S6kII Non-specific serine/threonine protein kinase in Drosophila melanogaster

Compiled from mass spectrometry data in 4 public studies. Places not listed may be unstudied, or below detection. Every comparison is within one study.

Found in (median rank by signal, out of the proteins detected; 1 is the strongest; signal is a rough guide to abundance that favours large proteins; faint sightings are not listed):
head	rank 2800 of 5800 (2 studies, 2400 to 3100)
S2R+ cells	rank 2600 of 4200 (1 study)
prepupa	rank 3800 of 6900 (1 study)